**APCDD1 (Protein APCDD1), Homo sapiens**

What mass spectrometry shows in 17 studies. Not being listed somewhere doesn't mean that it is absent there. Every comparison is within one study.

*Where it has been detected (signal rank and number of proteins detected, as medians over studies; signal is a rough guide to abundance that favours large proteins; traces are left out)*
- Ewing sarcoma cells | no. 280 of 7300 (1 study)
- brain organoids (Homo sapiens with Oropouche virus) | no. 1300 of 5200 (1 study)
- chorionic villi | no. 800 of 1500 (1 study)
- A673 cells | no. 2700 of 6300 (1 study)
- SW480 cells | no. 4200 of 7400 (6 studies, 610 to 5000)
- mesangial cells | no. 4300 of 6800 (1 study)

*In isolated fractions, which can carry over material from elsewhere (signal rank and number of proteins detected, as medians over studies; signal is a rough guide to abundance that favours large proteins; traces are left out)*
- SW480 cells, culture medium | no. 690 of 5100 (1 study)

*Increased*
- normal human dermal fibroblasts cultured in vitro | conversion into adipocyte-like cells vs non-converted fibroblasts | quantified only in Adipocyte-like (n=6)
- human induced pluripotent stem cells differentiated into keratinocytes in culture | day 17 of differentiation vs day 0 | quantified only in Day 17 (n=5)
- human OCI-Ly18 diffuse large B cell lymphoma cells | DOT1L inhibitor plus EZH2 inhibitor vs DMSO | 1.9× (n=4)
- human SU-DHL-6 diffuse large B cell lymphoma cells | EZH2 inhibitor vs DMSO | 2.4× (n=4)

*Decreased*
- human HFFF-TERT fibroblasts, cell-surface glycoprotein enrichment | vaccinia virus infection (18 h) vs mock | 1.7× (n=2)
- human SW620 colorectal adenocarcinoma cells vs human SW480 colorectal adenocarcinoma cells | SW620 vs SW480 cells | 2.2× (n=3)
- human U251 glioblastoma cells under continuous temozolomide treatment | temozolomide for 3 days vs untreated | 2.4× (n=5)
- human U251 glioblastoma cells under continuous temozolomide treatment | temozolomide for 10 days vs untreated | 1.9× (n=5)
- human U251 glioblastoma cells under continuous temozolomide treatment | temozolomide for 21 days vs untreated | 2.2× (n=5)

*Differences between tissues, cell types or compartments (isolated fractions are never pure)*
- human SW480 colorectal cancer cells | small extracellular vesicles vs cell lysate | quantified only in SW480 sEV (n=3)
- human SW480 colorectal cancer cells | large extracellular vesicles vs cell lysate | quantified only in SW480 lEV (n=3)